Mus musculus Osbpl11 – Oxysterol-binding protein-related protein 11

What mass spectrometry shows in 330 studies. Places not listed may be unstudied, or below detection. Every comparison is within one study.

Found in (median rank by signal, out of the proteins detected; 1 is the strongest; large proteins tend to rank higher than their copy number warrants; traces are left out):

  cortical astrocytes | no. 1200 of 6500 (1 study)
  KP-1 cells | no. 950 of 3600 (1 study)
  cancer-associated fibroblasts | no. 1400 of 5500 (1 study)
  KPK cells | no. 1200 of 3700 (1 study)
  hippocampal neurons | no. 1800 of 8000 (1 study)
  preosteoclasts | no. 1600 of 5600 (1 study)
  liver sinusoidal endothelial cells | no. 1800 of 6500 (1 study)
  adipose tissue | no. 1800 of 6500 (1 study)
  gonadal adipose tissue | no. 1900 of 6400 (1 study)
  cortical GFP-negative cells | no. 1600 of 4700 (1 study)
  bone marrow-derived macrophages | no. 1900 of 6200 (8 studies, middle half 1600 to 2100)
  cultured microglia | no. 2000 of 7000 (1 study)
  liver endothelial cells | no. 1600 of 4100 (1 study)
  gonadal white adipocytes | no. 2200 of 7600 (1 study)
  lens | no. 1400 of 3100 (2 studies, 1100 to 1700)
  C2C12 cells | no. 2100 of 6100 (2 studies, 1200 to 2900)
  testis | no. 2100 of 5900 (7 studies, 1200 to 3900)
  retinal progenitor cells | no. 1800 of 4700 (1 study)
  spinal cord macrophages | no. 2500 of 8400 (1 study)
  B16-F10 cells | no. 2400 of 7400 (1 study)
  calvarial osteoblasts | no. 2000 of 4800 (1 study)
  subcutaneous adipose tissue | no. 2200 of 6200 (2 studies, 2000 to 2400)
  epididymal white adipose tissue | no. 2100 of 5500 (4 studies, 1600 to 2800)
  N9 microglia | no. 2300 of 6300 (1 study)
  podocytes | no. 2500 of 7400 (1 study)
  microglia | no. 2200 of 6100 (8 studies, middle half 1800 to 2500)
  subcutaneous white adipose tissue | no. 2200 of 6100 (3 studies, 2000 to 3200)
  lung fibroblasts | no. 2500 of 7100 (1 study)
  kidney medullary cells | no. 1900 of 4200 (1 study)
  reticulocytes | no. 1500 of 2700 (1 study)
  cortical neurons (Mus musculus with West Nile virus) | no. 2100 of 4800 (1 study)
  anterior presomitic mesoderm | no. 2600 of 7500 (1 study)
  lens fiber cells | no. 1400 of 2300 (1 study)
  B16 cells | no. 2300 of 5600 (1 study)
  visceral adipose tissue | no. 2400 of 6300 (2 studies, 2100 to 2700)
  somites | no. 2700 of 7500 (1 study)
  thymus | no. 2700 of 7800 (3 studies, 1400 to 3800)
  brown adipose tissue | no. 2100 of 4600 (7 studies, 1600 to 2400)
  blood myeloid cells | no. 2400 of 6000 (1 study)
  pericytes | no. 2200 of 5000 (1 study)
  posterior presomitic mesoderm | no. 2700 of 7400 (1 study)
  aorta | no. 2200 of 4800 (1 study)
  bone marrow | no. 2800 of 7600 (2 studies, 2300 to 3300)
  naive CD4+ T cells | no. 2200 of 4500 (1 study)
  NIH-3T3 cells | no. 2500 of 6200 (4 studies, 2300 to 3600)
  glomeruli | no. 3200 of 9700 (1 study)
  peritoneal macrophages | no. 2800 of 6800 (1 study)
  induced regulatory T cells | no. 2100 of 3800 (1 study)
  bone marrow monocytes | no. 2200 of 4100 (1 study)
  B cells | no. 2800 of 6800 (2 studies, 2100 to 3600)
  bone marrow-derived dendritic cells (Mus musculus with Murine coronavirus) | no. 1800 of 2600 (1 study)
  GT1-7 cells | no. 2100 of 3700 (1 study)
  RAW264.7 cells | no. 1800 of 2800 (1 study)
  E0771 cells | no. 2700 of 6000 (1 study)
  mIMCD-3 cells | no. 2500 of 5100 (2 studies, 2300 to 2700)
  embryonic fibroblasts | no. 2800 of 6400 (19 studies, middle half 2500 to 3500)
  mast cells | no. 2900 of 6600 (1 study)
  fibroblasts | no. 2800 of 6400 (2 studies, 2600 to 3000)
  NSC-34 cells | no. 2800 of 6300 (1 study)
  pluripotent stem cells | no. 3000 of 7000 (1 study)
  3T3-L1 adipocytes | no. 1900 of 3000 (1 study)
  MH22a cells | no. 2800 of 6300 (1 study)
  blood progenitor cells | no. 3200 of 8300 (1 study)
  bone marrow neutrophils | no. 2300 of 4000 (3 studies, 2200 to 2700)
  activated B cells | no. 3200 of 7800 (2 studies, 2300 to 4000)
  late 2-cell embryo | no. 2600 of 5200 (2 studies, 2600 to 2700)
  lung adenocarcinoma cells | no. 2700 of 5500 (1 study)
  muscle stem cells | no. 3000 of 6900 (1 study)
  natural killer cells | no. 2500 of 4600 (1 study)
  quadriceps muscle | no. 2500 of 4700 (2 studies, 2200 to 2800)
  thoracic aorta | no. 3300 of 7900 (1 study)
  nucleus accumbens | no. 2700 of 5400 (1 study)
  T cells | no. 3100 of 6800 (2 studies, 2300 to 3900)
  lung neutrophils | no. 2400 of 4200 (1 study)
  CLU177 cells | no. 2400 of 4100 (1 study)
  cerebellum | no. 3000 of 6300 (2 studies, 2100 to 3900)
  skeletal muscle | no. 3300 of 7500 (2 studies)
  heart left ventricle | no. 2700 of 5100 (1 study)
  embryonic stem cells | no. 2800 of 5300 (16 studies, middle half 2600 to 3000)
  iKras PDAC cells | no. 2800 of 5100 (1 study)
  spleen | no. 3100 of 6600 (11 studies, middle half 2500 to 3800)
  MIN6 cells | no. 3600 of 8300 (1 study)
  Hoxb8-derived neutrophils | no. 2400 of 3900 (1 study)
  Th17 cells | no. 3000 of 6000 (1 study)
  spermatocytes | no. 3300 of 7000 (1 study)
  cardiomyocytes | no. 3000 of 5800 (2 studies, 2700 to 3200)
  gastrocnemius muscle | no. 2600 of 4300 (2 studies, 2200 to 3000)
  large intestine | no. 3400 of 7300 (1 study)
  stomach | no. 3500 of 7700 (3 studies, 2800 to 4600)
  liver | no. 3100 of 5900 (33 studies, middle half 2600 to 3400)
  lymph node T cells | no. 3300 of 7000 (1 study)
  heart | no. 3100 of 5900 (6 studies, 430 to 4000)
  alveolar macrophages | no. 2500 of 4000 (1 study)
  Th2 cells | no. 3400 of 7200 (2 studies, 2800 to 4000)
  skin fibroblasts | no. 2900 of 5400 (1 study)
  cortical neurons | no. 3100 of 5800 (6 studies, 2300 to 3800)
  primary myoblasts | no. 3100 of 6000 (1 study)
  MEF cells | no. 2900 of 5100 (1 study)
  LM3 cells | no. 3100 of 5800 (1 study)
  small intestine | no. 3400 of 6900 (1 study)
  Ba/F3 cells | no. 2900 of 4900 (1 study)
  MII oocytes | no. 3000 of 5200 (2 studies, 2800 to 3100)
  IMG microglial cells | no. 3600 of 7700 (2 studies, 3100 to 4100)
  round spermatids | no. 3400 of 7000 (1 study)
  bEnd.3 cells | no. 3000 of 5300 (2 studies, 2700 to 3400)
  brain | no. 3600 of 7600 (8 studies, middle half 2800 to 4900)
  striatum | no. 3700 of 7800 (3 studies, 3400 to 5000)
  BV-2 cells | no. 3300 of 6200 (3 studies, 2800 to 3400)
  embryonic cerebral cortex | no. 3300 of 6200 (2 studies, 2200 to 4300)
  colon epithelial cells | no. 2900 of 4700 (1 study)
  bone marrow pro/pre-B cells | no. 2700 of 4200 (1 study)
  lineage-negative bone marrow cells | no. 2700 of 4000 (1 study)
  kidney | no. 3300 of 6000 (11 studies, middle half 2600 to 3300)
  small cell lung cancer cells | no. 3200 of 5700 (1 study)
  spleen B cells | no. 3300 of 5900 (2 studies, 2900 to 3700)
  Hoxb8-derived macrophages | no. 2800 of 4300 (1 study)
  ML-1 cells | no. 3600 of 7000 (1 study)
  hepatocytes | no. 3800 of 7700 (2 studies, 2500 to 5000)
  lung | no. 3500 of 6600 (11 studies, middle half 2900 to 4000)
  spinal cord neural stem cells | no. 3200 of 5400 (1 study)
  AML cells | no. 3200 of 5600 (1 study)
  CGR8 cells | no. 3400 of 6000 (1 study)
  late 1-cell embryo | no. 3100 of 5200 (2 studies, 3000 to 3300)
  right ventricle | no. 3100 of 5000 (2 studies, 3000 to 3200)
  CD4+ T cells | no. 3700 of 7100 (7 studies, 3000 to 5100)
  embryo | no. 3200 of 5400 (2 studies, 3100 to 3400)
  immortalized bone marrow-derived macrophages | no. 3300 of 5700 (2 studies, 2700 to 4000)
  diaphragm | no. 3500 of 6100 (1 study)
  tenocytes | no. 3500 of 6200 (1 study)
  Hepa 1-6 cells | no. 3500 of 6100 (2 studies, 2700 to 4300)
  retina | no. 3800 of 7300 (3 studies, 3300 to 4200)
  peritoneal mast cells | no. 3100 of 4700 (1 study)
  ovary | no. 3700 of 6900 (2 studies, 3500 to 3900)
  paw skin | no. 3700 of 6900 (2 studies, 3700 to 3800)
  spinal cord stem cell cultures | no. 3900 of 7700 (1 study)
  left atrium | no. 3300 of 5500 (1 study)
  head | no. 3500 of 5800 (1 study)
  forebrain | no. 4000 of 7600 (1 study)
  gastruloids | no. 3200 of 5000 (1 study)
  hypothalamus | no. 3200 of 4800 (2 studies, 2000 to 4400)
  MutuDC cells | no. 3700 of 6400 (1 study)
  brain endothelial cells | no. 3900 of 7200 (1 study)
  CD8+ T cells | no. 3800 of 6900 (9 studies, middle half 3700 to 4600)
  left ventricle | no. 3400 of 5100 (2 studies, 3300 to 3400)
  activated splenocytes | no. 3300 of 5000 (1 study)
  activated CD4+ T cells | no. 3300 of 4800 (1 study)
  soleus muscle | no. 3400 of 5100 (2 studies, 3300 to 3400)
  neocortex | no. 3400 of 5100 (1 study)
  bone marrow inflammatory monocytes | no. 3900 of 6700 (1 study)
  right atrium | no. 3600 of 5500 (2 studies, 3500 to 3700)
  spermatogonia | no. 4200 of 7300 (1 study)
  hepatoma cells | no. 4600 of 8600 (1 study)
  pancreas | no. 4300 of 7400 (2 studies, 4100 to 4400)
  ileum | no. 3900 of 6100 (1 study)
  LLC cells | no. 3700 of 5500 (1 study)
  kidney tubules | no. 4000 of 6100 (2 studies, 3400 to 4500)
  sciatic nerve | no. 4300 of 7100 (2 studies, 4000 to 4600)
  hippocampus | no. 4200 of 6700 (7 studies, 2600 to 4800)
  embryo head | no. 4500 of 7400 (1 study)
  glomerulus | no. 4400 of 7200 (2 studies, 3800 to 5100)
  cytotoxic T cells | no. 4300 of 6700 (4 studies, 4000 to 4400)
  primary neurons | no. 5100 of 9200 (1 study)
  γδT17 cells | no. 4200 of 6100 (1 study)
  cerebral cortex | no. 4700 of 7600 (2 studies, 4000 to 5400)
  colon | no. 5100 of 8800 (3 studies, 3700 to 5900)
  splenic red pulp macrophages | no. 4400 of 6400 (1 study)
  mammary xenograft tumor (Homo sapiens with Mus musculus) | no. 5100 of 8300 (1 study)
  pancreatic cancer cells | no. 4800 of 7100 (1 study)
  thalamus | no. 5900 of 8800 (1 study)

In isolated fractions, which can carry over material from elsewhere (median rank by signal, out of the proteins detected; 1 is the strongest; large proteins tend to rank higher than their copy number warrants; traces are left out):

  C2C12 cells, cytoplasm | no. 1100 of 6900 (1 study)
  bone marrow, membranes | no. 2300 of 8500 (1 study)

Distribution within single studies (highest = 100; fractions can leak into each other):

  thymus 100, spleen 47
  cultured microglia 100, microglia 39, BV-2 cells 37
  gonadal adipose tissue 100, subcutaneous white adipose tissue 98, kidney 90, bone marrow 70, down to heart 32
  fractions of 4T1 cells: large extracellular vesicles 100, blebbisomes 80, 2800 g pellet 60, small extracellular vesicles 47, down to motile vesicles 42

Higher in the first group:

  lysolecithin lesion at 14 dpi vs no injection — corpus callosum of mice — 1.5× (n=5)
  day 3 vs day 0 of reprogramming, CYLD-deficient — mouse embryonic fibroblasts and early iPSC colonies during reprogramming with Yamanaka factors — 1.6× (n=3)
  4 weeks high-fat diet then 4 weeks chow vs 8 weeks regular chow — epididymal visceral white adipose tissue of mice — 2.2× (n=5)
  day 4 neutrophils vs day 0 progenitors, control cells — neutrophils differentiated from mouse Hoxb8 cells for 4 days vs mouse Hoxb8 cell-derived progenitors, before differentiation — 4× (n=3)
  transfected Kdo2-lipid A (1 ng/mL, 24 h) vs untreated — immortalized bone-marrow-derived macrophages from mice — 2.3× (n=3)
  Pam3CSK4 priming then transfected Kdo2-lipid A vs untreated — immortalized bone-marrow-derived macrophages from mice — 1.8× (n=3)
  Pam3CSK4 priming then transfected lipid IVa vs untreated — immortalized bone-marrow-derived macrophages from mice — 1.8× (n=3)
  30% caloric restriction vs ad libitum feeding, both with vehicle — kidney of adult male C57Bl6 mice — 1.6× (n=5)
  valinomycin vs vehicle — mouse NIH-3T3 fibroblasts — 3.6× (n=3)
  Ube2h conditional knockout (Vav1-Cre) vs wild type — sorted blood reticulocytes of mice — 1.3× (n=3)
  Maea conditional knockout (Vav1-Cre) vs wild type — sorted blood reticulocytes of mice — 1.5× (n=2)
  Mov10l1 conditional knockout vs littermate control — testes of adult mice — 1.5× (n=5)

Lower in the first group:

  wild-type C. rodentium-attached cells (6 dpi) vs uninfected — EpCAM+ colonic epithelial cells sorted from distal colon of C57BL/6 mice — 2.8× (n=3)
  CRM12 C. rodentium-attached cells (6 dpi) vs uninfected — EpCAM+ colonic epithelial cells sorted from distal colon of C57BL/6 mice — 2.8× (n=3)
  48 h vs 0 h — mouse embryonic stem cell-derived gastruloids — 1.6× (n=3)
  LPS (24 h) vs untreated — immortalized mouse macrophages (wild type) — 2× (n=3)
  LPS (6 h) vs untreated, in MARCKS knockout cells — immortalized mouse macrophages with CRISPR MARCKS knockout — 1.8× (n=3)
  LPS (24 h) vs untreated, in MARCKS knockout cells — immortalized mouse macrophages with CRISPR MARCKS knockout — 2.1× (n=3)
  ERK inhibitor (24 h) vs DMSO — primary myoblasts isolated from mouse gastrocnemius muscle and expanded in culture — quantified only in DMSO control (n=3)

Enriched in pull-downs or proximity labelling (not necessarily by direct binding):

  10 µM sterculic acid vs vehicle, no LPS — streptavidin pull-downs of biotin-tetrazine clicked proteins from mouse DC2.4 dendritic cells — 2.3× (n=3)

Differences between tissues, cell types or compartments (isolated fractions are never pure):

  MoVes vs large EVs — extracellular vesicles from mouse 4T1 breast cancer cells — 2.5× lower (n=3)
  GFP-positive interneurons vs GFP-negative cells, both sham — Mus musculus — 2.8× higher (n=6)
  liver vs brain — Mus musculus — 1.4× higher (n=2)
  thymus vs spleen — Mus musculus — 1.9× higher (n=3)

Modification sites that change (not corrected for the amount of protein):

  S15 phosphorylation (Q8CI95): etoposide (0.5 µM, 4 h) vs untreated — mouse embryonic stem cells grown in SILAC medium — 1.5× higher (n=2)
  S179 phosphorylation (Q8CI95): JAK2 V617F vs wild-type JAK2, both untreated — mouse Ba/F3 pro-B cells expressing JAK2 — quantified only in V617F untreated (n=4)
  S179 phosphorylation (Q8CI95): 72 h of epiblast-like cell induction vs untreated — mouse embryonic stem cells (E14TG2a) differentiated towards epiblast-like cells — 8.7× lower (n=4)
  S179 phosphorylation (Q8CI95): etoposide (0.5 µM, 4 h) vs untreated — mouse embryonic stem cells grown in SILAC medium — 1.9× higher (n=2)
  S179 phosphorylation (Q8CI95): 4OHT induction of cRAF-ErT2 (2 h) vs non-induced, both with DMSO — Erk1-knockout, Erk2-null mouse embryonic stem cells expressing analogue-sensitive Erk2 Q103A and inducible cRAF-ErT2 — 2.3× higher (n=3)
  S179 phosphorylation (Q8CI95): hepatocyte Lkb1 knockout vs wild type, fasted — liver of adult male fasted mice with inducible hepatocyte-specific Lkb1 deletion or Cre-negative Lkb1 flox littermate controls — 2.7× higher (n=4)
  S179 phosphorylation (Q8CI95): day 3 vs day 1 after plating, wild-type Erk1 — mouse NIH3T3 cell clones stably expressing human Erk1 — 3.3× higher (n=3)
  S179 phosphorylation (Q8CI95): day 3 vs day 1 after plating, Erk1 R84H — mouse NIH3T3 cell clones stably expressing human Erk1 — 5× lower (n=3)
  S179 phosphorylation (Q8CI95): BVD-523 vs no inhibitor, wild-type Erk1, day 3 — mouse NIH3T3 cell clones stably expressing human Erk1 — 6.9× lower (n=3)
  S179 phosphorylation (Q8CI95): Fgfr2 lacking exon 18 overexpression vs GFP — mouse NMuMG mammary epithelial cells stably expressing the indicated construct — quantified only in Fgfr2-dE18 (n=4)
  S182 phosphorylation (Q8CI95): EPO vs untreated, wild-type JAK2 — mouse Ba/F3 pro-B cells expressing JAK2 — 2.8× lower (n=4)
  S182 phosphorylation (Q8CI95): ruxolitinib and EPO vs EPO alone, wild-type JAK2 — mouse Ba/F3 pro-B cells expressing JAK2 — 3.4× higher (n=4)
  S182 phosphorylation (Q8CI95): 72 h of epiblast-like cell induction vs untreated — mouse embryonic stem cells (E14TG2a) differentiated towards epiblast-like cells — 6.5× lower (n=4)
  S182 phosphorylation (Q8CI95): high KCl (56 mM, 5 min) vs low KCl (5.6 mM, 5 min) — cultured hippocampal neurons from mouse embryos (DIV21) — 1.3× higher (n=4)
  S183 phosphorylation (Q8CI95): insulin (100 nM, 10 min) vs no insulin, in control cells — mouse 3T3-L1 adipocytes differentiated in culture — 4× lower (n=6)
  S185 phosphorylation (UID102396): 1 Gy X-rays vs unirradiated, 5 min after irradiation — mouse IB10 embryonic stem cells — 1.5× lower (n=6)
  S185 phosphorylation (UID102396): 0.1 Gy X-rays vs unirradiated, 0.5 h after irradiation — mouse IB10 embryonic stem cells — 1.5× lower (n=6)
  S186 phosphorylation (Q8CI95): BCNU and auranofin (2 h) vs untreated, both stimulated with insulin — 3T3-L1 adipocytes differentiated in culture from fibroblasts — 1.7× lower (n=4)
  S186 phosphorylation (Q8CI95): dexamethasone vs untreated, both unstimulated — mouse 3T3-L1 adipocytes differentiated in culture — 2× lower (n=4)
  S186 phosphorylation (Q8CI95): ruxolitinib and EPO vs EPO alone, wild-type JAK2 — mouse Ba/F3 pro-B cells expressing JAK2 — 1.8× higher (n=4)
  S186 phosphorylation (Q8CI95): 72 h of epiblast-like cell induction vs untreated — mouse embryonic stem cells (E14TG2a) differentiated towards epiblast-like cells — 2.9× lower (n=4)
  S186 phosphorylation (Q8CI95): 32 °C vs 37 °C, both in 350 mOsm/l medium — quiescent primary lung fibroblasts from mice, grown to confluence in culture — 2.3× higher (n=2)
  S186 phosphorylation (Q8CI95): compound 258 (2 h) vs vehicle (2 h) — muscle bundles of mice — 1.9× lower (n=5)
  S186 phosphorylation (Q8CI95): compound 258 (30 min) vs vehicle (30 min) — muscle bundles of mice — 1.6× lower (n=5)
  S194 phosphorylation (Q8CI95): insulin stimulation vs no insulin, both untreated — 3T3-L1 adipocytes differentiated in culture from fibroblasts — 2.1× lower (n=4)
  S194 phosphorylation (Q8CI95): insulin (100 nM, 10 min) vs no insulin, in MPQ-treated cells — mouse 3T3-L1 adipocytes differentiated in culture — 1.8× lower (n=4)
  S194 phosphorylation (Q8CI95): chronic insulin vs untreated, both insulin-stimulated — mouse 3T3-L1 adipocytes differentiated in culture — 2.6× lower (n=4)
  S194 phosphorylation (Q8CI95): JAK2 V617F vs wild-type JAK2, both untreated — mouse Ba/F3 pro-B cells expressing JAK2 — quantified only in V617F untreated (n=4)
  S194 phosphorylation (Q8CI95): 450 mOsm/l medium vs 350 mOsm/l control, both at 37 °C — quiescent primary lung fibroblasts from mice, grown to confluence in culture — 1.5× higher (n=2)
  S194 phosphorylation (Q8CI95): compound 258 (2 h) vs vehicle (2 h) — muscle bundles of mice — 1.9× higher (n=5)
  S194 phosphorylation (Q8CI95): compound 258 (30 min) vs vehicle (30 min) — muscle bundles of mice — 1.8× higher (n=5)
  S194 phosphorylation (Q8CI95): BVD-523 vs no inhibitor, Erk1 R84S, day 3 — mouse NIH3T3 cell clones stably expressing human Erk1 — 2.5× lower (n=3)
  S194 phosphorylation (Q8CI95): Fgfr2 lacking exon 18 fused to Bicc1 vs full-length Fgfr2 fused to Bicc1 — mouse NMuMG mammary epithelial cells stably expressing the indicated construct — 1.5× lower (n=3)
  S210 phosphorylation (Q8CI95): TrkC D240A;D242A knock-in vs wild type — cortex of 4-6 week-old mice — 1.3× higher (n=4)
  T27 phosphorylation (Q8CI95): EPO vs untreated, wild-type JAK2 — mouse Ba/F3 pro-B cells expressing JAK2 — 1.7× higher (n=4)
  T27 phosphorylation (Q8CI95): quizartinib (24 h) vs untreated — mouse Ba/F3 cells expressing FLT3-ITD with the insertion in the juxtamembrane domain — 2× lower (n=4)
  T27 phosphorylation (Q8CI95): high KCl (56 mM, 5 min) vs low KCl (5.6 mM, 5 min) — cultured hippocampal neurons from mouse embryos (DIV21) — 2× lower (n=4)
  T27 phosphorylation (Q8CI95): day 3 vs day 1 after plating, Erk1 R84S — mouse NIH3T3 cell clones stably expressing human Erk1 — 2.9× lower (n=3)